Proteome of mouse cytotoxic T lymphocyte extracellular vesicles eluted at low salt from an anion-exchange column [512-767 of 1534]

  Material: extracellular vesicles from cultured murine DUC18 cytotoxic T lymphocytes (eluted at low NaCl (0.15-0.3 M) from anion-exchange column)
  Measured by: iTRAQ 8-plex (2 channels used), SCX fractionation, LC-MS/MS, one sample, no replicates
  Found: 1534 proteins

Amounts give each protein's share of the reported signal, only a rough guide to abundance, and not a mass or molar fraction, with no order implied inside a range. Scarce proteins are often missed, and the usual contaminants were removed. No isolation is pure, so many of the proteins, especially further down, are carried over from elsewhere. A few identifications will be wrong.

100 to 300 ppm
Aars1; Abcb1b; Abcc1; Abi3; Aco1; Acsl4; Adk; Aimp2.
Aldh9a1; Ano6; Anxa1; Ap2a1; Ap2b1; Apbb1ip; Aprt; Arf5.
Arhgap45; Arhgef1; Arpc4; Asns; Atp2b4; B4galnt1; Baiap2; Banf1.
C1qtnf3; C1ra; C5ar1; Calr; Cand1; Capg; Capn5; Casp3.
Cd226; Cdc37; Cldnd1; Cobll1; Copa; Copg1; Coro1b; Coro1c.
Cpn1; Cpne3; Crip1; Csk; Csnk1a1; Csnk1g1; Csnk2a2; Csnk2b.
Dag1; Dars1; Dbi; Ddx39a; Dhfr; Dhx15; Dkc1; Dnajc5.
Dnm2; Dok2; Ece1; Eef1b; Eef1d; Efr3a; Eftud2; Eif3f.
Eif3h; Eif3i; Eif3k; Eif3l; Elmo1; Erbin; Farsa; Fen1.
Fkbp1a; Fmod; Fyb1; G6pdx; Gabarapl2; Galk1; Gcn1; Gimap5.
Glg1; Glo1; Gmfg; Gmps; Gnai3; Gnb2; Gsta3; Gstp1.
Gtpbp4; H2-T23; H2ac8; Hmgb1; Hmgb2; Hnrnpa2b1; Hnrnpa3; Hnrnpd.
Hp1bp3; Hspa9; Hsph1; Iars1; Icos; Igf2r; Il2rg; Inpp5d.
Ipo5; Itga2b; Itga4; Itsn2; Lamb1; Lpxn; Lsp1; Ltb4r.
Lypla2; Macroh2a1; Map2k1; Mars1; Mcm3; Mcm7; Mfge8; Mvp.
Myo1c; Myo1f; Nans; Nap1l4; Nat10; Nckap1l; Ncstn; Ndrg1.
Niban1; Nsf; Nt5c; Nudc; Ogn; Pa2g4; Paics; Pak2.
Pals2; Pcbp2; Pfas; Plec; Plscr3; Ppa1; Ppp1r16b; Ppp1r18.
Ppp2ca; Prdx2; Prpf40a; Psat1; Psma1; Psmd1; Psme2; Ptbp1.
Ptges3; Ptk2b; Ptpn22; Ptpra; Ranbp1; Rars1; Rasa3; Rftn1.
Rheb; Rnh1; Rp2; Rpf2; Rpl34; Rps12; Rps14; Rps19.
Rps24; Rps6ka1; Rrm1; Rtcb; Ruvbl1; Ruvbl2; S100a11; Sars1.
Sash3; Sdcbp2; Sema4a; Septin1; Septin9; Serinc3; Sf3b3; Sh3gl1.
Sh3kbp1; Shmt1; Sipa1; Sla2; Smc4; Snap23; Snd1; Sntb2.
Sri; Srm; Srsf7; Stat1; Stat3; Stip1; Stk4; Stom.
Stx11; Syncrip; Taok3; Tbc1d10b; Tgfbi; Themis; Tma7; Tmc5.
Tnc; Tnfrsf18; Tnfrsf4; Tnip1; Tnk2; Top2b; Ttc7a; Ttll12.
Tyk2; U2af1; Ube2n; Usp5; Vav1; Vps36; Vps37c; Vps4b.
Vsir; Was; Ybx1; Ywhaq; Zc3hav1; Zdhhc20; Zyx.

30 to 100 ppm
Capza1; Cat; Ccny; Cnbp; Cpb2; Cpne1; Diaph1; Eps15l1; Gbp1; Hdac1; Hist2h2aa1; Hnrnpl; Ifng.
Jak3; Lig1; Mbp; Mcm2; Mcm6; Mta2; Ptbp3; Ptpn18; Rps7; Scarb1; Slc19a1; Smc3.